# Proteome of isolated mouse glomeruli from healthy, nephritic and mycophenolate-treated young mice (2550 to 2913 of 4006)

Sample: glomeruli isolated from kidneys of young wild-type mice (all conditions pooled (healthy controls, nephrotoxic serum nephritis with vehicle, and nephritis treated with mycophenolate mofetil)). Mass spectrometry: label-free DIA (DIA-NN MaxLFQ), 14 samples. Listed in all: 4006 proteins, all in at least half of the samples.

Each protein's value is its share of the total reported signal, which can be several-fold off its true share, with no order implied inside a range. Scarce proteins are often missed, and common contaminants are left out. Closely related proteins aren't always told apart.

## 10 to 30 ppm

| Symbol | Name |
| --- | --- |
| A1cf | APOBEC1 complementation factor |
| Abcb10 | ATP-binding cassette sub-family B member 10, mitochondrial |
| Acot1 | Acyl-coenzyme A thioesterase 1 |
| Acy3 | N-acyl-aromatic-L-amino acid amidohydrolase (carboxylate-forming) |
| Ada | Adenosine deaminase |
| Adam9 | Disintegrin and metalloproteinase domain-containing protein 9 |
| Adamtsl4 | ADAMTS-like protein 4 |
| Adcy6 | Adenylate cyclase type 6 |
| Add2 | Beta-adducin |
| Adgre5 | Adhesion G protein-coupled receptor E5 |
| Adprh | ADP-ribosylhydrolase ARH1 |
| Agfg1 | Arf-GAP domain and FG repeat-containing protein 1 |
| Agtr1a | Type-1 angiotensin II receptor A |
| Akap1 | A-kinase anchor protein 1, mitochondrial |
| Anapc4 | Anaphase-promoting complex subunit 4 |
| Ano10 | Anoctamin-10 |
| Ap2s1 | AP-2 complex subunit sigma |
| Ap3m1 | AP-3 complex subunit mu-1 |
| Ap3s1 | AP-3 complex subunit sigma-1 |
| Ap3s2 | AP-3 complex subunit sigma-2 |
| Apoa4 | Apolipoprotein A-IV |
| Apoh | Beta-2-glycoprotein 1 |
| App | Amyloid-beta precursor protein |
| Arhgap24 | Rho GTPase-activating protein 24 |
| Arhgap29 | Rho GTPase-activating protein 29 |
| Arhgdib | Rho GDP-dissociation inhibitor 2 |
| Arid1b | AT-rich interactive domain-containing protein 1B |
| Atl1 | Atlastin-1 |
| Atp6ap2 | Renin receptor |
| Atp6v1c2 | V-type proton ATPase subunit C 2 |
| Atp6v1d | V-type proton ATPase subunit D |
| Atpaf1 | ATP synthase mitochondrial F1 complex assembly factor 1 |
| Atxn10 | Ataxin-10 |
| Bag5 | BAG family molecular chaperone regulator 5 |
| Bckdha | 2-oxoisovalerate dehydrogenase subunit alpha, mitochondrial |
| Bicd2 | Protein bicaudal D homolog 2 |
| Bltp2 | Bridge-like lipid transfer protein family member 2 |
| Bmp2k | BMP-2-inducible protein kinase |
| Bod1l | Biorientation of chromosomes in cell division protein 1-like 1 |
| Cad | Multifunctional protein CAD |
| Cadm4 | Cell adhesion molecule 4 |
| Capg | Macrophage-capping protein |
| Cdc16 | Cell division cycle protein 16 homolog |
| Cdk17 | Cyclin-dependent kinase 17 |
| Cdkn2aip | CDKN2A-interacting protein |
| Ces2e | Pyrethroid hydrolase Ces2e |
| Cggbp1 | CGG triplet repeat-binding protein 1 |
| Chchd1 | Small ribosomal subunit protein mS37 |
| Chd2 | Chromodomain-helicase-DNA-binding protein 2 |
| Chmp2b | Charged multivesicular body protein 2b |
| Chmp3 | Charged multivesicular body protein 3 |
| Chuk | Inhibitor of nuclear factor kappa-B kinase subunit alpha |
| Ciapin1 | Anamorsin |
| Clcnka | Chloride channel protein ClC-Ka |
| Clip2 | CAP-Gly domain-containing linker protein 2 |
| Cmc1 | COX assembly mitochondrial protein homolog |
| Cmtr1 | Cap-specific mRNA (nucleoside-2'-O-)-methyltransferase 1 |
| Cnbp | CCHC-type zinc finger nucleic acid binding protein |
| Cnot11 | CCR4-NOT transcription complex subunit 11 |
| Cnpy2 | Protein canopy homolog 2 |
| Coa7 | Cytochrome c oxidase assembly factor 7 |
| Cog7 | Conserved oligomeric Golgi complex subunit 7 |
| Colec10 | Collectin-10 |
| Comt | Catechol O-methyltransferase |
| Comtd1 | Catechol O-methyltransferase domain-containing protein 1 |
| Cops5 | COP9 signalosome complex subunit 5 |
| Cops6 | COP9 signalosome complex subunit 6 |
| Cpq | Carboxypeptidase Q |
| Crkl | Crk-like protein |
| Cryzl1 | Quinone oxidoreductase-like protein 1 |
| Csnk2a2 | Casein kinase II subunit alpha' |
| Cstf3 | Cleavage stimulation factor subunit 3 |
| Ctnnbl1 | Beta-catenin-like protein 1 |
| Cttnbp2nl | CTTNBP2 N-terminal-like protein |
| Cul1 | Cullin-1 |
| Cul4a | Cullin-4A |
| Cux1 | Homeobox protein cut-like 1 |
| Cyp2s1 | Cytochrome P450 2S1 |
| Cyth1 | Cytohesin-1 |
| Dap3 | Small ribosomal subunit protein mS29 |
| Ddx18 | ATP-dependent RNA helicase DDX18 |
| Dennd3 | DENN domain-containing protein 3 |
| Dennd4c | DENN domain-containing protein 4C |
| Dido1 | Death-inducer obliterator 1 |
| Dip2a | Disco-interacting protein 2 homolog A |
| Dmgdh | Dimethylglycine dehydrogenase, mitochondrial |
| Dock7 | Dedicator of cytokinesis protein 7 |
| Dpep1 | Dipeptidase 1 |
| Drap1 | Dr1-associated corepressor |
| Dtymk | Thymidylate kinase |
| Dynlrb1 | Dynein light chain roadblock-type 1 |
| Echdc1 | Ethylmalonyl-CoA decarboxylase |
| Ehd2 | EH domain-containing protein 2 |
| Ehmt2 | Histone-lysine N-methyltransferase EHMT2 |
| Eif2ak2 | Interferon-induced, double-stranded RNA-activated protein kinase |
| Eif3k | Eukaryotic translation initiation factor 3 subunit K |
| Eif4e | Eukaryotic translation initiation factor 4E |
| Elovl5 | Very long chain fatty acid elongase 5 |
| Elp1 | Elongator complex protein 1 |
| Enpp1 | Ectonucleotide pyrophosphatase/phosphodiesterase family member 1 |
| Epn1 | Epsin-1 |
| Eps8 | Epidermal growth factor receptor kinase substrate 8 |
| Exoc3l4 | Exocyst complex component 3-like protein 4 |
| Exosc6 | Exosome complex component MTR3 |
| Exosc9 | Exosome complex component RRP45 |
| Fam120c | Constitutive coactivator of PPAR-gamma-like protein 2 |
| Fam20b | Glycosaminoglycan xylosylkinase |
| Fas | Tumor necrosis factor receptor superfamily member 6 |
| Fchsd2 | F-BAR and double SH3 domains protein 2 |
| Fgf1 | Fibroblast growth factor 1 |
| Flnc | Filamin-C |
| Fndc3a | Fibronectin type-III domain-containing protein 3A |
| Fndc3b | Fibronectin type III domain-containing protein 3B |
| Frg1 | Protein FRG1 |
| Fxr2 | RNA-binding protein FXR2 |
| Fyttd1 | UAP56-interacting factor |
| Gabarapl2 | Gamma-aminobutyric acid receptor-associated protein-like 2 |
| Gabpa | GA-binding protein alpha chain |
| Gak | Cyclin-G-associated kinase |
| Gapvd1 | GTPase-activating protein and VPS9 domain-containing protein 1 |
| Gdpd1 | Lysophospholipase D GDPD1 |
| Ggct | Gamma-glutamylcyclotransferase |
| Gigyf2 | GRB10-interacting GYF protein 2 |
| Gimap5 | GTPase IMAP family member 5 |
| Gimap8 | GTPase IMAP family member 8 |
| Git2 | ARF GTPase-activating protein GIT2 |
| Glb1 | Beta-galactosidase |
| Gltp | Glycolipid transfer protein |
| Gnao1 | Guanine nucleotide-binding protein G(o) subunit alpha |
| Gnpat | Dihydroxyacetone phosphate acyltransferase |
| Gns | N-acetylglucosamine-6-sulfatase |
| Golga4 | Golgin subfamily A member 4 |
| Gprin3 | G protein-regulated inducer of neurite outgrowth 3 |
| Gramd4 | GRAM domain-containing protein 4 |
| Gsdmd | Gasdermin-D |
| Gucy1a1 | Guanylate cyclase soluble subunit alpha-1 |
| Hacd2 | Very-long-chain (3R)-3-hydroxyacyl-CoA dehydratase 2 |
| Hal | Histidine ammonia-lyase |
| Hars1 | Histidine--tRNA ligase, cytoplasmic |
| Hkdc1 | Hexokinase HKDC1 |
| Hp | Haptoglobin |
| Hpx | Hemopexin |
| Hspa1l | Heat shock 70 kDa protein 1-like |
| Hspa4l | Heat shock 70 kDa protein 4L |
| Igfbp5 | Insulin-like growth factor-binding protein 5 |
| Ikbkb | Inhibitor of nuclear factor kappa-B kinase subunit beta |
| Impa2 | Inositol monophosphatase 2 |
| Impdh2 | Inosine-5'-monophosphate dehydrogenase 2 |
| Inppl1 | Phosphatidylinositol 3,4,5-trisphosphate 5-phosphatase 2 |
| Ints11 | Integrator complex subunit 11 |
| Ipo9 | Importin-9 |
| Irf3 | Interferon regulatory factor 3 |
| Isoc1 | Isochorismatase domain-containing protein 1 |
| Itgb8 | Integrin beta-8 |
| Itsn1 | Intersectin-1 |
| Jam2 | Junctional adhesion molecule B |
| Kiaa0319l | Dyslexia-associated protein KIAA0319-like protein |
| Klhdc7a | Kelch domain-containing protein 7A |
| Kmt2a | Histone-lysine N-methyltransferase 2A |
| Kpna3 | Importin subunit alpha-4 |
| Lancl2 | LanC-like protein 2 |
| Lias | Lipoyl synthase, mitochondrial |
| Lrrc57 | Leucine-rich repeat-containing protein 57 |
| Lrrfip1 | Leucine-rich repeat flightless-interacting protein 1 |
| Lsm8 | U6 snRNA-associated Sm-like protein LSm8 |
| Ly6c1 | Lymphocyte antigen 6C1 |
| Maea | E3 ubiquitin-protein transferase MAEA |
| Map2k4 | Dual specificity mitogen-activated protein kinase kinase 4 |
| Map2k6 | Dual specificity mitogen-activated protein kinase kinase 6 |
| Mapkapk2 | MAP kinase-activated protein kinase 2 |
| Mars1 | Methionine--tRNA ligase, cytoplasmic |
| Mat2a | S-adenosylmethionine synthase isoform type-2 |
| Mcat | Malonyl-CoA-acyl carrier protein transacylase, mitochondrial |
| Mcf2l | Guanine nucleotide exchange factor DBS |
| Mecom | Histone-lysine N-methyltransferase MECOM |
| Med6 | Mediator of RNA polymerase II transcription subunit 6 |
| Mettl26 | Methyltransferase-like 26 |
| Mgst1 | Microsomal glutathione S-transferase 1 |
| Micall2 | MICAL-like protein 2 |
| Mink1 | Misshapen-like kinase 1 |
| Mob2 | MOB kinase activator 2 |
| Morf4l1 | Mortality factor 4-like protein 1 |
| Mpc2 | Mitochondrial pyruvate carrier 2 |
| Mrpl1 | Large ribosomal subunit protein uL1m |
| Mrpl14 | Large ribosomal subunit protein uL14m |
| Mrpl2 | Large ribosomal subunit protein uL2m |
| Mrpl55 | Large ribosomal subunit protein mL55 |
| Mrps18b | Small ribosomal subunit protein mS40 |
| Mrs2 | Magnesium transporter MRS2 homolog, mitochondrial |
| Mtco1 | Cytochrome c oxidase subunit 1 |
| Mtor | Serine/threonine-protein kinase mTOR |
| Mtpap | Poly(A) RNA polymerase, mitochondrial |
| Nat10 | RNA cytidine acetyltransferase |
| Naxd | ATP-dependent (S)-NAD(P)H-hydrate dehydratase |
| Naxe | NAD(P)H-hydrate epimerase |
| Ncald | Neurocalcin-delta |
| Nfib | Nuclear factor 1 B-type |
| Nfu1 | NFU1 iron-sulfur cluster scaffold homolog, mitochondrial |
| Niban1 | Protein Niban 1 |
| Nip7 | 60S ribosome subunit biogenesis protein NIP7 homolog |
| Nisch | Nischarin |
| Nmnat3 | Nicotinamide/nicotinic acid mononucleotide adenylyltransferase 3 |
| Nr2f2 | COUP transcription factor 2 |
| Nr3c1 | Glucocorticoid receptor |
| Nsun2 | RNA cytosine C(5)-methyltransferase NSUN2 |
| Nt5c2 | Cytosolic purine 5'-nucleotidase |
| Ntn4 | Netrin-4 |
| Nufip2 | FMR1-interacting protein NUFIP2 |
| Nup107 | Nuclear pore complex protein Nup107 |
| Nup58 | Nucleoporin p58/p45 |
| Nup88 | Nuclear pore complex protein Nup88 |
| Osgep | tRNA N6-adenosine threonylcarbamoyltransferase |
| Ostf1 | Osteoclast-stimulating factor 1 |
| Oxsm | 3-oxoacyl-[acyl-carrier-protein] synthase, mitochondrial |
| P01823 | Ig heavy chain V region 36-60 |
| P06330 | Ig heavy chain V region AC38 205.12 |
| P2rx4 | P2X purinoceptor 4 |
| P3h1 | Prolyl 3-hydroxylase 1 |
| P4ha1 | Prolyl 4-hydroxylase subunit alpha-1 |
| Pak1ip1 | p21-activated protein kinase-interacting protein 1 |
| Palld | Palladin |
| Palm | Paralemmin-1 |
| Palmd | Palmdelphin |
| Pbrm1 | Protein polybromo-1 |
| Pcbd2 | Pterin-4-alpha-carbinolamine dehydratase 2 |
| Pcnt | Pericentrin |
| Pcyox1l | Prenylcysteine oxidase 1-like |
| Pdcd10 | Programmed cell death protein 10 |
| Pfdn1 | Prefoldin subunit 1 |
| Pgam2 | Phosphoglycerate mutase 2 |
| Phf2 | Lysine-specific demethylase PHF2 |
| Piezo1 | Piezo-type mechanosensitive ion channel component 1 |
| Pip4k2b | Phosphatidylinositol 5-phosphate 4-kinase type-2 beta |
| Pip4p2 | Type 2 phosphatidylinositol 4,5-bisphosphate 4-phosphatase |
| Pitpnc1 | Cytoplasmic phosphatidylinositol transfer protein 1 |
| Pitpnm2 | Membrane-associated phosphatidylinositol transfer protein 2 |
| Pkn1 | Serine/threonine-protein kinase N1 |
| Plrg1 | Pleiotropic regulator 1 |
| Pm20d1 | N-fatty-acyl-amino acid synthase/hydrolase PM20D1 |
| Pnkp | Bifunctional polynucleotide phosphatase/kinase |
| Pnp | Purine nucleoside phosphorylase |
| Poglut1 | Protein O-glucosyltransferase 1 |
| Poldip2 | Polymerase delta-interacting protein 2 |
| Pom121 | Nuclear envelope pore membrane protein POM 121 |
| Ppif | Peptidyl-prolyl cis-trans isomerase F, mitochondrial |
| Ppm1g | Protein phosphatase 1G |
| Ppp1r10 | Serine/threonine-protein phosphatase 1 regulatory subunit 10 |
| Ppp1r1a | Protein phosphatase 1 regulatory subunit 1A |
| Ppp1r8 | Nuclear inhibitor of protein phosphatase 1 |
| Praf2 | PRA1 family protein 2 |
| Prkce | Protein kinase C epsilon type |
| Prpsap2 | Phosphoribosyl pyrophosphate synthase-associated protein 2 |
| Ptdss2 | Phosphatidylserine synthase 2 |
| Ptpn11 | Tyrosine-protein phosphatase non-receptor type 11 |
| Ptpn12 | Tyrosine-protein phosphatase non-receptor type 12 |
| Ptprd | Receptor-type tyrosine-protein phosphatase delta |
| Ptprf | Receptor-type tyrosine-protein phosphatase F |
| Ptprm | Receptor-type tyrosine-protein phosphatase mu |
| Rab23 | Ras-related protein Rab-23 |
| Rab32 | Ras-related protein Rab-32 |
| Rab3gap2 | Rab3 GTPase-activating protein non-catalytic subunit |
| Rab4b | Ras-related protein Rab-4B |
| Rad50 | DNA repair protein RAD50 |
| Ralgapb | Ral GTPase-activating protein subunit beta |
| Ranbp3 | Ran-binding protein 3 |
| Rap2c | Ras-related protein Rap-2c |
| Rbm22 | Pre-mRNA-splicing factor RBM22 |
| Rbm42 | RNA-binding protein 42 |
| Rdh14 | Retinol dehydrogenase 14 |
| Reep3 | Receptor expression-enhancing protein 3 |
| Relch | RAB11-binding protein RELCH |
| Reps1 | RalBP1-associated Eps domain-containing protein 1 |
| Rhbdf2 | Inactive rhomboid protein 2 |
| Rigi | Antiviral innate immune response receptor RIG-I |
| Ripor1 | Rho family-interacting cell polarization regulator 1 |
| Rtf1 | RNA polymerase-associated protein RTF1 homolog |
| S100a9 | Protein S100-A9 |
| S1pr3 | Sphingosine 1-phosphate receptor 3 |
| Scfd1 | Sec1 family domain-containing protein 1 |
| Scrib | Protein scribble homolog |
| Scyl2 | SCY1-like protein 2 |
| Sdf4 | 45 kDa calcium-binding protein |
| Selenot | Thioredoxin reductase-like selenoprotein T |
| Sephs1 | Selenide, water dikinase 1 |
| Serhl | Serine hydrolase-like protein |
| Serpinc1 | Antithrombin-III |
| Sf3a2 | Splicing factor 3A subunit 2 |
| Sfn | 14-3-3 protein sigma |
| Sh3bp4 | SH3 domain-binding protein 4 |
| Sh3glb2 | Endophilin-B2 |
| She | SH2 domain-containing adapter protein E |
| Slc22a12 | Solute carrier family 22 member 12 |
| Slc30a1 | Proton-coupled zinc antiporter SLC30A1 |
| Slc38a10 | Solute carrier family 38 member 10 |
| Slc39a7 | Zinc transporter SLC39A7 |
| Slco3a1 | Solute carrier organic anion transporter family member 3A1 |
| Slirp | SRA stem-loop-interacting RNA-binding protein, mitochondrial |
| Slu7 | Pre-mRNA-splicing factor SLU7 |
| Smarcal1 | SWI/SNF-related matrix-associated actin-dependent regulator of chromatin subfamily A-like protein 1 |
| Smarcc1 | SWI/SNF complex subunit SMARCC1 |
| Smc2 | Structural maintenance of chromosomes protein 2 |
| Smndc1 | Survival of motor neuron-related-splicing factor 30 |
| Smpdl3a | Cyclic GMP-AMP phosphodiesterase SMPDL3A |
| Smtn | Smoothelin |
| Snx4 | Sorting nexin-4 |
| Snx7 | Sorting nexin-7 |
| Snx8 | Sorting nexin-8 |
| Sort1 | Sortilin |
| Srp9 | Signal recognition particle 9 kDa protein |
| Ssrp1 | FACT complex subunit SSRP1 |
| Stub1 | E3 ubiquitin-protein ligase CHIP |
| Stx18 | Syntaxin-18 |
| Stx2 | Syntaxin-2 |
| Stx3 | Syntaxin-3 |
| Sumo2 | Small ubiquitin-related modifier 2 |
| Surf6 | Surfeit locus protein 6 |
| Synj1 | Synaptojanin-1 |
| Taco1 | Translational activator of cytochrome c oxidase 1 |
| Taok2 | Serine/threonine-protein kinase TAO2 |
| Tap2 | Antigen peptide transporter 2 |
| Tapbpl | Tapasin-related protein |
| Tbcb | Tubulin-folding cofactor B |
| Tbl3 | Transducin beta-like protein 3 |
| Tbrg4 | FAST kinase domain-containing protein 4 |
| Tecpr1 | Tectonin beta-propeller repeat-containing protein 1 |
| Terf2 | Telomeric repeat-binding factor 2 |
| Thoc5 | THO complex subunit 5 homolog |
| Thop1 | Thimet oligopeptidase |
| Tiprl | TIP41-like protein |
| Tomm22 | Mitochondrial import receptor subunit TOM22 homolog |
| Tpp1 | Tripeptidyl-peptidase 1 |
| Trappc5 | Trafficking protein particle complex subunit 5 |
| Trim3 | Tripartite motif-containing protein 3 |
| Trip10 | Cdc42-interacting protein 4 |
| Tspan6 | Tetraspanin-6 |
| Tspan9 | Tetraspanin-9 |
| Txlna | Alpha-taxilin |
| Txn2 | Thioredoxin, mitochondrial |
| Tyk2 | Non-receptor tyrosine-protein kinase TYK2 |
| Ubr2 | E3 ubiquitin-protein ligase UBR2 |
| Upp1 | Uridine phosphorylase 1 |
| Uqcr10 | Cytochrome b-c1 complex subunit 9 |
| Use1 | Vesicle transport protein USE1 |
| Usp24 | Ubiquitin carboxyl-terminal hydrolase 24 |
| Utp18 | U3 small nucleolar RNA-associated protein 18 homolog |
| Vamp7 | Vesicle-associated membrane protein 7 |
| Vwf | von Willebrand factor |
| Washc2 | WASH complex subunit 2 |
| Washc5 | WASH complex subunit 5 |
| Wdfy1 | WD repeat and FYVE domain-containing protein 1 |
| Wdr11 | WD repeat-containing protein 11 |
| Wdr81 | WD repeat-containing protein 81 |
| Wiz | Protein Wiz |
| Wtap | Pre-mRNA-splicing regulator WTAP |
| Xpnpep2 | Xaa-Pro aminopeptidase 2 |
| Xrcc5 | X-ray repair cross-complementing protein 5 |
| Ylpm1 | YLP motif-containing protein 1 |
| Ythdf3 | YTH domain-containing family protein 3 |
| Zdhhc17 | Palmitoyltransferase ZDHHC17 |
| Zfx | Zinc finger X-chromosomal protein |
| Zmat2 | Zinc finger matrin-type protein 2 |
| Znf143 | Zinc finger protein 143 |
| Znf22 | Zinc finger protein 22 |
| Znf592 | Zinc finger protein 592 |